## Streptomyces coelicolor Glycerol kinase 2 (glpK2)

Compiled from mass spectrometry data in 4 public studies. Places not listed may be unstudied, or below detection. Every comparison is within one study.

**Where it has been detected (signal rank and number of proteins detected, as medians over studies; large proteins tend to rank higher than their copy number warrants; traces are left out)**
• cultured cells  no. 200 of 2000 (3 studies, 180 to 240)

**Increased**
• 41 h vs 29 h after inoculation (after vs before phosphate depletion) [mycelium of Streptomyces coelicolor M145 from batch fermentations]: 7x (n=3)
• 65 h vs 33 h after inoculation (after vs before phosphate depletion) [mycelium of Streptomyces coelicolor M1152 from batch fermentations]: 4.5x (n=3)
• strain 2H1I vs wild type [Streptomyces coelicolor colonies grown on SFM agar]: 2.8x (n=3)
• strain 8H1B vs wild type [Streptomyces coelicolor colonies grown on SFM agar]: 1.9x (n=3)
• strain 9H1A vs wild type [Streptomyces coelicolor colonies grown on SFM agar]: 3.7x (n=3)
• strain 9H1B vs wild type [Streptomyces coelicolor colonies grown on SFM agar]: 1.8x (n=3)
• atrA overexpression vs empty vector, both in scbA deletion strain, 27 h [Streptomyces coelicolor A3(2) scbA deletion strains grown on solid 79NG medium]: 2.3x (n=3)